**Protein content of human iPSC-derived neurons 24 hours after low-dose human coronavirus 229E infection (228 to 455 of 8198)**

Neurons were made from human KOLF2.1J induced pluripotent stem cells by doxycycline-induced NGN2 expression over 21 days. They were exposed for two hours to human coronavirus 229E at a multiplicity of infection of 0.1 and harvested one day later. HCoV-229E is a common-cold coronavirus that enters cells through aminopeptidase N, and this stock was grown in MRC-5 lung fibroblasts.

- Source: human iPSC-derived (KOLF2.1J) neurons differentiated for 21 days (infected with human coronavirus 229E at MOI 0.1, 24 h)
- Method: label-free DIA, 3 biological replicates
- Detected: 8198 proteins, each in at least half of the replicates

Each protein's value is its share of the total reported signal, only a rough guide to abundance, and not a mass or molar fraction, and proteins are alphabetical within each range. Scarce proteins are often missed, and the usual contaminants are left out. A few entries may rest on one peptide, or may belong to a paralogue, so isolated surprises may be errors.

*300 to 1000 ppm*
Gene,Protein name
ACO2,"Aconitate hydratase, mitochondrial"
ACTC1/ACTA2/ACTA1/…,"Actin, alpha cardiac muscle 1"
ACTN4,Alpha-actinin-4
ACTR1A,Alpha-centractin
ACTR2,Actin-related protein 2
ACTR3,Actin-related protein 3
ADD1,Alpha-adducin
ADH5,Alcohol dehydrogenase class-3
AHCY,Adenosylhomocysteinase
AKR1C2/AKR1C1,Aldo-keto reductase family 1 member C2
ALCAM,CD166 antigen
ALDH1A2/ALDH2,Retinal dehydrogenase 2
ALDH7A1,Alpha-aminoadipic semialdehyde dehydrogenase
ANK2,Ankyrin-2
ANXA2P2/ANXA2,Putative annexin A2-like protein
ANXA5,Annexin A5
AP1B1/AP2B1,AP-1 complex subunit beta-1
AP2A2/AP2A1,AP-2 complex subunit alpha-2
AP2M1,AP-2 complex subunit mu
AP2S1,AP-2 complex subunit sigma
APEX1,DNA repair nuclease/redox regulator APEX1
ARHGDIA,Rho GDP-dissociation inhibitor 1
ARL3,ADP-ribosylation factor-like protein 3
ARL6IP5,PRA1 family protein 3
ARL8A,ADP-ribosylation factor-like protein 8A
ARPC1A,Actin-related protein 2/3 complex subunit 1A
ARPC2,Actin-related protein 2/3 complex subunit 2
ARPC3,Actin-related protein 2/3 complex subunit 3
ATP5ME,"ATP synthase F(0) complex subunit e, mitochondrial"
ATP5PB,"ATP synthase peripheral stalk subunit b, mitochondrial"
ATP6V0A1,V-type proton ATPase 116 kDa subunit a 1
ATP6V0D1,V-type proton ATPase subunit d 1
ATP6V1E1,V-type proton ATPase subunit E 1
BLMH,Bleomycin hydrolase
C1QBP,"Complement component 1 Q subcomponent-binding protein, mitochondrial"
CALR,Calreticulin
CANX,Calnexin
CAPZA1,F-actin-capping protein subunit alpha-1
CAPZB,F-actin-capping protein subunit beta
CCT2,T-complex protein 1 subunit beta
CCT4,T-complex protein 1 subunit delta
CCT6A,T-complex protein 1 subunit zeta
CCT7,T-complex protein 1 subunit eta
CDC42,Cell division control protein 42 homolog
CIRBP,Cold-inducible RNA-binding protein
CKAP4,Cytoskeleton-associated protein 4
CMPK1,UMP-CMP kinase
CNDP2,Cytosolic non-specific dipeptidase
COPA,Coatomer subunit alpha
CORO1C,Coronin-1C
COX4I1,"Cytochrome c oxidase subunit 4 isoform 1, mitochondrial"
COX7A2,"Cytochrome c oxidase subunit 7A2, mitochondrial"
CTBP1/CTBP2,C-terminal-binding protein 1
CTSB,Cathepsin B
CXADR,Coxsackievirus and adenovirus receptor
CYB5R3,NADH-cytochrome b5 reductase 3
CYCS,Cytochrome c
CYRIB,CYFIP-related Rac1 interactor B
DBN1,Drebrin
DDAH1,"N(G),N(G)-dimethylarginine dimethylaminohydrolase 1"
DDAH2,Putative hydrolase DDAH2
DDOST,Dolichyl-diphosphooligosaccharide--protein glycosyltransferase 48 kDa subunit
DHX9,ATP-dependent RNA helicase A
DLST,"Dihydrolipoyllysine-residue succinyltransferase component of 2-oxoglutarate dehydrogenase complex, mitochondrial"
DNM1L,Dynamin-1-like protein
DSTN,Destrin
DYNC1LI1,Cytoplasmic dynein 1 light intermediate chain 1
DYNLL1/DYNLL2,"Dynein light chain 1, cytoplasmic"
EIF4A2,Eukaryotic initiation factor 4A-II
EIF5A2/EIF5A/EIF5AL1,Eukaryotic translation initiation factor 5A-2
ELAVL4,ELAV-like protein 4
ESD,S-formylglutathione hydrolase
FAU,Ubiquitin-like FUBI-ribosomal protein eS30 fusion protein
FH,"Fumarate hydratase, mitochondrial"
FKBP3,Peptidyl-prolyl cis-trans isomerase FKBP3
FUS,RNA-binding protein FUS
GANAB,Neutral alpha-glucosidase AB
GARS1,Glycine--tRNA ligase
GDAP1L1,Ganglioside-induced differentiation-associated protein 1-like 1
GLO1,Lactoylglutathione lyase
GLOD4,Glyoxalase domain-containing protein 4
GLUD1/GLUD2,"Glutamate dehydrogenase 1, mitochondrial"
GNAI2,Guanine nucleotide-binding protein G(i) subunit alpha-2
GNAQ,Guanine nucleotide-binding protein G(q) subunit alpha
GOT1,"Aspartate aminotransferase, cytoplasmic"
GPC2,Glypican-2
H1-0,Histone H1.0
H2BC20P/H2BC19P/H2BC17/…,Putative histone H2B type 2-C
HACD3,Very-long-chain (3R)-3-hydroxyacyl-CoA dehydratase 3
HMGB1/HMGB1P1,High mobility group protein B1
HNRNPA0,Heterogeneous nuclear ribonucleoprotein A0
HNRNPDL,Heterogeneous nuclear ribonucleoprotein D-like
HNRNPH1,Heterogeneous nuclear ribonucleoprotein H
HNRNPL,Heterogeneous nuclear ribonucleoprotein L
HNRNPR,Heterogeneous nuclear ribonucleoprotein R
HNRNPUL2,Heterogeneous nuclear ribonucleoprotein U-like protein 2
HP1BP3,Heterochromatin protein 1-binding protein 3
HSD17B10,3-hydroxyacyl-CoA dehydrogenase type-2
HSDL1,Inactive hydroxysteroid dehydrogenase-like protein 1
HSPA12A,Heat shock 70 kDa protein 12A
HSPA9,"Stress-70 protein, mitochondrial"
HYOU1,Hypoxia up-regulated protein 1
ILF2,Interleukin enhancer-binding factor 2
IMPA1,Inositol monophosphatase 1
IPO5,Importin-5
ISYNA1,Inositol-3-phosphate synthase 1
KHDRBS1,"KH domain-containing, RNA-binding, signal transduction-associated protein 1"
KLC1/KLC2,Kinesin light chain 1
MAP6,Microtubule-associated protein 6
MAPRE1,Microtubule-associated protein RP/EB family member 1
MAPRE2,Microtubule-associated protein RP/EB family member 2
MAPRE3,Microtubule-associated protein RP/EB family member 3
MARCKS,Myristoylated alanine-rich C-kinase substrate
MGST3,"Glutathione S-transferase 3, mitochondrial"
MSN,Moesin
MTCH2,Mitochondrial carrier homolog 2
MYEF2,Myelin expression factor 2
MYH10/MYH14,Myosin-10
MYO5A,Unconventional myosin-Va
NANS,N-acetylneuraminate-9-phosphate synthase
NCL,Nucleolin
NME1,Nucleoside diphosphate kinase A
NPEPPS/NPEPPSL1,Puromycin-sensitive aminopeptidase
OLA1,Obg-like ATPase 1
PABPC1/PABPC1L,Polyadenylate-binding protein 1
PAFAH1B1,Platelet-activating factor acetylhydrolase IB subunit beta
PAFAH1B2,Platelet-activating factor acetylhydrolase IB subunit alpha2
PCBP1,Poly(rC)-binding protein 1
PDHA1/PDHA2,"Pyruvate dehydrogenase E1 component subunit alpha, somatic form, mitochondrial"
PDIA6,Protein disulfide-isomerase A6
PGM2L1,"Glucose 1,6-bisphosphate synthase"
PHB1,Prohibitin 1
PHGDH,D-3-phosphoglycerate dehydrogenase
POTEI/POTEJ/POTEF/…,POTE ankyrin domain family member I
PPA1,Inorganic pyrophosphatase
PPP1CA/PPP1CB/PPP1CC,Serine/threonine-protein phosphatase PP1-alpha catalytic subunit
PRDX6,Peroxiredoxin-6
PRKACB/PRKACA,cAMP-dependent protein kinase catalytic subunit beta
PRMT1,Protein arginine N-methyltransferase 1
PRXL2A,Peroxiredoxin-like 2A
PSIP1,PC4 and SFRS1-interacting protein
PSMA1,Proteasome subunit alpha type-1
PSMA4,Proteasome subunit alpha type-4
PSMA6,Proteasome subunit alpha type-6
PSMA7,Proteasome subunit alpha type-7
PSMB2,Proteasome subunit beta type-2
PSMC1,26S proteasome regulatory subunit 4
PSMC3,26S proteasome regulatory subunit 6A
PSMD2,26S proteasome non-ATPase regulatory subunit 2
PTGES3,Prostaglandin E synthase 3
PTPA,Serine/threonine-protein phosphatase 2A activator
RAB14,Ras-related protein Rab-14
RAB3A,Ras-related protein Rab-3A
RAB3D/RAB3B/RAB3C,Ras-related protein Rab-3D
RACK1,Small ribosomal subunit protein RACK1
RALB/RALA,Ras-related protein Ral-B
RALY,RNA-binding protein Raly
RAP1B/RAP1A,Ras-related protein Rap-1b
RBMX/RBMXL1,"RNA-binding motif protein, X chromosome"
RHOA/RHOC/RHOB,Transforming protein RhoA
RPL10A,Large ribosomal subunit protein uL1
RPL11,Large ribosomal subunit protein uL5
RPL12,Large ribosomal subunit protein uL11
RPL13,Large ribosomal subunit protein eL13
RPL15,Large ribosomal subunit protein eL15
RPL18,Large ribosomal subunit protein eL18
RPL18A,Large ribosomal subunit protein eL20
RPL21,Large ribosomal subunit protein eL21
RPL22,Large ribosomal subunit protein eL22
RPL23,Large ribosomal subunit protein uL14
RPL23A,Large ribosomal subunit protein uL23
RPL26/RPL26L1,Large ribosomal subunit protein uL24
RPL27,Large ribosomal subunit protein eL27
RPL28,Large ribosomal subunit protein eL28
RPL3,Large ribosomal subunit protein uL3
RPL30,Large ribosomal subunit protein eL30
RPL31,Large ribosomal subunit protein eL31
RPL32,Large ribosomal subunit protein eL32
RPL7,Large ribosomal subunit protein uL30
RPL7A,Large ribosomal subunit protein eL8
RPL8,Large ribosomal subunit protein uL2
RPL9,Large ribosomal subunit protein uL6
RPLP0,Large ribosomal subunit protein uL10
RPS11,Small ribosomal subunit protein uS17
RPS13,Small ribosomal subunit protein uS15
RPS14,Small ribosomal subunit protein uS11
RPS15A,Small ribosomal subunit protein uS8
RPS2,Small ribosomal subunit protein uS5
RPS23,Small ribosomal subunit protein uS12
RPS25,Small ribosomal subunit protein eS25
RPS28,Small ribosomal subunit protein eS28
RPS3A,Small ribosomal subunit protein eS1
RPS4X/RPS4Y2,"Small ribosomal subunit protein eS4, X isoform"
RPS5,Small ribosomal subunit protein uS7
RPS7,Small ribosomal subunit protein eS7
RPS8,Small ribosomal subunit protein eS8
RPSA,Small ribosomal subunit protein uS2
RTN3,Reticulon-3
SCRN1,Secernin-1
SEPTIN11/SEPTIN8/SEPTIN6,Septin-11
SEPTIN5,Septin-5
SEPTIN7,Septin-7
SERPINB9,Serpin B9
SLC25A11,Mitochondrial 2-oxoglutarate/malate carrier protein
SNRPD3,Small nuclear ribonucleoprotein Sm D3
SNRPE,Small nuclear ribonucleoprotein E
SPTAN1,"Spectrin alpha chain, non-erythrocytic 1"
SPTBN1,"Spectrin beta chain, non-erythrocytic 1"
SRP14,Signal recognition particle 14 kDa protein
SRSF2,Serine/arginine-rich splicing factor 2
SRSF4/SRSF6,Serine/arginine-rich splicing factor 4
SRSF7,Serine/arginine-rich splicing factor 7
ST13P5/ST13,Putative protein FAM10A5
SUB1,Activated RNA polymerase II transcriptional coactivator p15
SYNCRIP,Heterogeneous nuclear ribonucleoprotein Q
SYP,Synaptophysin
SYT2/SYT1/SYT5,Synaptotagmin-2
TMEM35A,Novel acetylcholine receptor chaperone
TRAP1,"Heat shock protein 75 kDa, mitochondrial"
TRIM2,Tripartite motif-containing protein 2
TRIM28,Transcription intermediary factor 1-beta
UBE2V1,Ubiquitin-conjugating enzyme E2 variant 1
UBE2V2,Ubiquitin-conjugating enzyme E2 variant 2
USP14,Ubiquitin carboxyl-terminal hydrolase 14
VAPA,Vesicle-associated membrane protein-associated protein A
VPS35,Vacuolar protein sorting-associated protein 35
XRCC5,X-ray repair cross-complementing protein 5
XRCC6,X-ray repair cross-complementing protein 6